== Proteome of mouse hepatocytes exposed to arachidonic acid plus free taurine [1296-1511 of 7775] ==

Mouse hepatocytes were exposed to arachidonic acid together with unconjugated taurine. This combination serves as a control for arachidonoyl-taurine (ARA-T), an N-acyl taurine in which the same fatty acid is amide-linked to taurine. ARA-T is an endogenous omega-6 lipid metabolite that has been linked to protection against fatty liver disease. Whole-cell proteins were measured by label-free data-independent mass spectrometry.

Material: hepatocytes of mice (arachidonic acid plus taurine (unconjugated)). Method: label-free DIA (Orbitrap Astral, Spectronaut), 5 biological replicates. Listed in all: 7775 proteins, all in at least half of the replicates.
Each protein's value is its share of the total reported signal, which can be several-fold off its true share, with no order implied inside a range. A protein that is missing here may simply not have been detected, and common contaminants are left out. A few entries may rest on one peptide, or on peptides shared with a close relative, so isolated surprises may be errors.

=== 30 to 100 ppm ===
symbol	name
Abca9	ATP-binding cassette sub-family A member 9
Acacb	Acetyl-CoA carboxylase 2
Acin1	Apoptotic chromatin condensation inducer in the nucleus
Acot2	Acyl-coenzyme A thioesterase 2, mitochondrial
Acp1	Low molecular weight phosphotyrosine protein phosphatase
Acsl3	Fatty acid CoA ligase Acsl3
Actbl2	Beta-actin-like protein 2
Adar	Double-stranded RNA-specific adenosine deaminase
Agmo	Alkylglycerol monooxygenase
Akap1	A-kinase anchor protein 1, mitochondrial
Anp32a	Acidic leucine-rich nuclear phosphoprotein 32 family member A
Apoa4	Apolipoprotein A-IV
Arhgdia	Rho GDP-dissociation inhibitor 1
Armc1	Armadillo repeat-containing protein 1
Arpc3	Actin-related protein 2/3 complex subunit 3
Asgr2	Asialoglycoprotein receptor 2
Atp5if1	ATPase inhibitor, mitochondrial
Atp5mc1	ATP synthase F(0) complex subunit C1, mitochondrial
Atp6v1b2	V-type proton ATPase subunit B, brain isoform
Bnip3	BCL2/adenovirus E1B 19 kDa protein-interacting protein 3
Bola3	BolA-like protein 3
Bpnt1	3'(2'),5'-bisphosphate nucleotidase 1
Btd	Biotinidase
C4b	Complement C4-B
Cd81	CD81 antigen
Cdipt	CDP-diacylglycerol--inositol 3-phosphatidyltransferase
Chchd10	Coiled-coil-helix-coiled-coil-helix domain containing 10
Clpb	Mitochondrial disaggregase
Cmpk1	UMP-CMP kinase
Cnrip1	CB1 cannabinoid receptor-interacting protein 1
Coa7	Cytochrome c oxidase assembly factor 7
Copb2	Coatomer subunit beta'
Cp	Ceruloplasmin
Creg1	Protein CREG1
Ctsa	Lysosomal protective protein
Ctsc	Dipeptidyl peptidase 1
Cxadr	Coxsackievirus and adenovirus receptor homolog
Cyp39a1	24-hydroxycholesterol 7-alpha-hydroxylase
Cyp8b1	7-alpha-hydroxycholest-4-en-3-one 12-alpha-hydroxylase
Dazap1	DAZ-associated protein 1
Dcakd	Dephospho-CoA kinase domain-containing protein
Dcxr	L-xylulose reductase
Ddb1	DNA damage-binding protein 1
Derl2	Derlin-2
Dgat1	Diacylglycerol O-acyltransferase 1
Dhdh	Trans-1,2-dihydrobenzene-1,2-diol dehydrogenase
Dhrs13	Dehydrogenase/reductase SDR family member 13
Dhrs3	Short-chain dehydrogenase/reductase 3
Dpyd	Dihydropyrimidine dehydrogenase [NADP(+)]
Dynll2	Dynein light chain 2, cytoplasmic
Ecsit	Evolutionarily conserved signaling intermediate in Toll pathway, mitochondrial
Ehd3	EH domain-containing protein 3
Eif2s2	Eukaryotic translation initiation factor 2 subunit 2
Eif2s3x	Eukaryotic translation initiation factor 2 subunit 3, X-linked
Eif4a2	Eukaryotic initiation factor 4A-II
Emc2	ER membrane protein complex subunit 2
Enpp1	Ectonucleotide pyrophosphatase/phosphodiesterase family member 1
Epb41	Protein 4.1
Ergic1	Endoplasmic reticulum-Golgi intermediate compartment protein 1
Etnppl	Ethanolamine-phosphate phospho-lyase
FAM120A	Constitutive coactivator of PPAR-gamma-like protein 1
Fam210b	Protein FAM210B, mitochondrial
Farsb	Phenylalanine--tRNA ligase beta subunit
Fbxo30	F-box only protein 30
Fkbp11	Peptidyl-prolyl cis-trans isomerase FKBP11
Flad1	FAD synthase
Fmo4	Dimethylaniline monooxygenase [N-oxide-forming] 4
Fxn	Frataxin, mitochondrial
Galk1	Galactokinase
Gamt	Guanidinoacetate N-methyltransferase
Gbe1	1,4-alpha-glucan-branching enzyme
Gclm	Glutamate--cysteine ligase regulatory subunit
Gdi2	Rab GDP dissociation inhibitor beta
Gk	Glycerol kinase
Gnai3	Guanine nucleotide-binding protein G(i) subunit alpha-3
Gorasp2	Golgi reassembly-stacking protein 2
Gpd1l	Glycerol-3-phosphate dehydrogenase 1-like protein
Gpi	Glucose-6-phosphate isomerase
Gstt2	Glutathione S-transferase theta-2
Hebp1	Heme-binding protein 1
Hnrnpr	Heterogeneous nuclear ribonucleoprotein R
Hsd17b7	3-keto-steroid reductase/17-beta-hydroxysteroid dehydrogenase 7
Hspa4	Heat shock 70 kDa protein 4
Iba57	Iron-sulfur cluster assembly factor IBA57, mitochondrial
Ide	Insulin-degrading enzyme
Idi1	Isopentenyl-diphosphate Delta-isomerase 1
Ilvbl	2-hydroxyacyl-CoA lyase 2
Iscu	Iron-sulfur cluster assembly enzyme ISCU
Kpnb1	Importin subunit beta-1
Lamp1	Lysosome-associated membrane glycoprotein 1
Lasp1	LIM and SH3 domain protein 1
Lbr	Delta(14)-sterol reductase LBR
Lcp1	Plastin-2
Ldah	Lipid droplet-associated hydrolase
Macf1	Microtubule-actin cross-linking factor 1, isoforms 1/2/3/4
Man1a1	Mannosyl-oligosaccharide 1,2-alpha-mannosidase IA
Marchf5	E3 ubiquitin-protein ligase MARCHF5
Mcfd2	Multiple coagulation factor deficiency protein 2 homolog
Mfn1	Mitofusin-1
Mia2	Melanoma inhibitory activity protein 2
Mrpl15	Large ribosomal subunit protein uL15m
Mrpl17	Large ribosomal subunit protein bL17m
Mrpl19	Large ribosomal subunit protein bL19m
Mrpl22	Large ribosomal subunit protein uL22m
Mrpl23	Large ribosomal subunit protein uL23m
Mrpl38	Large ribosomal subunit protein mL38
Mrpl4	Large ribosomal subunit protein uL4m
Mrpl46	Large ribosomal subunit protein mL46
Mrpl47	Large ribosomal subunit protein uL29m
Mrps10	Small ribosomal subunit protein uS10m
Mrps16	Small ribosomal subunit protein bS16m
Mrps17	Small ribosomal subunit protein uS17m
Mrps27	Small ribosomal subunit protein mS27
Mrps35	Small ribosomal subunit protein mS35
Mrps5	Small ribosomal subunit protein uS5m
Mrps7	Small ribosomal subunit protein uS7m
Mrps9	Small ribosomal subunit protein uS9m
Myh14	Myosin-14
Naga	Alpha-N-acetylgalactosaminidase
Nars1	Asparagine--tRNA ligase, cytoplasmic
Nceh1	Neutral cholesterol ester hydrolase 1
Ndufaf1	Complex I intermediate-associated protein 30, mitochondrial
Ndufaf3	NADH dehydrogenase [ubiquinone] 1 alpha subcomplex assembly factor 3
Ndufb1	NADH dehydrogenase [ubiquinone] 1 beta subcomplex subunit 1
Nolc1	Nucleolar and coiled-body phosphoprotein 1
Nras	GTPase NRas
Pabpc4	Polyadenylate-binding protein
Pafah2	Platelet-activating factor acetylhydrolase 2, cytoplasmic
Pals2	Protein PALS2
Pbld2	Phenazine biosynthesis-like domain-containing protein 2
Pex11g	Peroxisomal membrane protein 11C
Picalm	Phosphatidylinositol-binding clathrin assembly protein
Pnp	Purine nucleoside phosphorylase
Pold1	DNA polymerase delta catalytic subunit
Ppox	Protoporphyrinogen oxidase
Ppp2r1a	Serine/threonine-protein phosphatase 2A 65 kDa regulatory subunit A alpha isoform
Prpf8	Pre-mRNA-processing-splicing factor 8
Prps1	Ribose-phosphate pyrophosphokinase 1
Psma3	Proteasome subunit alpha type-3
Psmb2	Proteasome subunit beta type-2
Psmb3	Proteasome subunit beta type-3
Psmb6	Proteasome subunit beta type-6
Psmc6	26S proteasome regulatory subunit 10B
Psmd13	26S proteasome non-ATPase regulatory subunit 13
Psmd2	26S proteasome non-ATPase regulatory subunit 2
Psmd3	26S proteasome non-ATPase regulatory subunit 3
Psmd8	26S proteasome non-ATPase regulatory subunit 8
Ptbp2	Polypyrimidine tract-binding protein 2
Ptcd1	Pentatricopeptide repeat-containing protein 1, mitochondrial
Ptges2	Prostaglandin E synthase 2
Ptpmt1	Phosphatidylglycerophosphatase and protein-tyrosine phosphatase 1
Pttg1ip	Pituitary tumor-transforming gene 1 protein-interacting protein
Q8VE95	UPF0598 protein C8orf82 homolog
Q8WUR0	Protein C19orf12 homolog
Qprt	Nicotinate-nucleotide pyrophosphorylase [carboxylating]
Rab5c	Ras-related protein Rab-5C
Rab8a	Ras-related protein Rab-8A
Rab9a	Ras-related protein Rab-9A
Rad23b	UV excision repair protein RAD23 homolog B
Raly	RNA-binding protein Raly
Rbm39	RNA-binding protein 39
Rbm47	RNA-binding protein 47
Rhot2	Mitochondrial Rho GTPase 2
Rnh1	Ribonuclease inhibitor
Rpl37a	Large ribosomal subunit protein eL43
Rplp1	Large ribosomal subunit protein P1
Rtn4ip1	NAD(P)H oxidoreductase RTN4IP1, mitochondrial
Ruvbl1	RuvB-like 1
Safb2	Scaffold attachment factor B2
Sec14l4	SEC14-like protein 4
Selenoo	Protein adenylyltransferase SelO, mitochondrial
Septin2	Septin-2
Serpine1	Plasminogen activator inhibitor 1
Sf3a1	Splicing factor 3A subunit 1
Sf3b2	Splicing factor 3B subunit 2
Sirt5	NAD-dependent protein deacylase sirtuin-5, mitochondrial
Slc16a10	Monocarboxylate transporter 10
Slc25a16	Solute carrier family 25 member 16
Slc25a25	Mitochondrial adenyl nucleotide antiporter SLC25A25
Slc2a1	Solute carrier family 2, facilitated glucose transporter member 1
Slc31a1	High affinity copper uptake protein 1
Slc38a4	Sodium-coupled neutral amino acid transporter 4
Slc3a2	Amino acid transporter heavy chain SLC3A2
Slc7a2	Cationic amino acid transporter 2
Slco1a1	Solute carrier organic anion transporter family member 1A1
Slco1a4	Solute carrier organic anion transporter family member 1A4
Snrpa1	U2 small nuclear ribonucleoprotein A'
Snrpf	Small nuclear ribonucleoprotein F
Snx3	Sorting nexin-3
Sorbs2	Sorbin and SH3 domain-containing protein 2
Srp54	Signal recognition particle subunit SRP54
Srp68	Signal recognition particle subunit SRP68
Ssbp1	Single-stranded DNA-binding protein, mitochondrial
Sult3a1	Amine sulfotransferase
Surf1	Surfeit locus protein 1
Syncrip	Heterogeneous nuclear ribonucleoprotein Q
Syngr2	Synaptogyrin-2
Sypl1	Synaptophysin-like protein 1
Tbl2	Transducin beta-like protein 2
Tbrg4	FAST kinase domain-containing protein 4
Tcp1	T-complex protein 1 subunit alpha
Thrap3	Thyroid hormone receptor-associated protein 3
Timm21	Mitochondrial import inner membrane translocase subunit Tim21
Tm9sf2	Transmembrane 9 superfamily member 2
Tmem19	Transmembrane protein 19
Tmem214	Transmembrane protein 214
Trex1	Three-prime repair exonuclease 1
Trim28	Transcription intermediary factor 1-beta
Tstd3	Thiosulfate sulfurtransferase/rhodanese-like domain-containing protein 3
Ttpa	Alpha-tocopherol transfer protein
Tubb5	Tubulin beta-5 chain
U2af1	Splicing factor U2AF 35 kDa subunit
Ufsp2	Ufm1-specific protease 2
Vars1	Valine--tRNA ligase
Xpnpep3	Xaa-Pro aminopeptidase 3
Zc3h18	Zinc finger CCCH domain-containing protein 18